== COL3A1 (Collagen type III alpha 1 chain), Canis lupus ==

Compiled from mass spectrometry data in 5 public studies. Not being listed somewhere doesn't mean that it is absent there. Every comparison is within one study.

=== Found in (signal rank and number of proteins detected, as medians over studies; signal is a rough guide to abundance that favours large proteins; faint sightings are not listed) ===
- mammary gland stroma  #17 of 160 (1 study)
- cerebrospinal fluid  #380 of 1000 (1 study)
- endothelial colony-forming cells  #2200 of 7200 (1 study)

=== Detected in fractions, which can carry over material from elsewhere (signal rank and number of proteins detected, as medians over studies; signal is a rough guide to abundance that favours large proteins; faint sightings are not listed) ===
- adipose-derived mesenchymal stem cells, culture medium  #7 of 580 (2 studies, 4 to 10)
- cerebrospinal fluid, extracellular vesicles  #72 of 1300 (1 study)
- cerebrospinal fluid, SEC fraction 4  #74 of 1100 (1 study)
- cerebrospinal fluid, SEC fraction 5  #240 of 1200 (1 study)

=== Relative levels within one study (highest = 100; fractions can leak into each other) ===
- fractions of cerebrospinal fluid: extracellular vesicles 100, SEC fraction 4 86, SEC fraction 5 9, whole 4, down to depleted of abundant proteins 3

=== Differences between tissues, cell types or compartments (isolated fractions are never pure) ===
- SEC fraction 3 (EV-enriched) vs intact CSF [pooled cerebrospinal fluid from dogs]: 24× higher (n=3)
- SEC fraction 3 vs SEC fraction 5 [pooled cerebrospinal fluid from dogs]: 9.3× higher (n=3)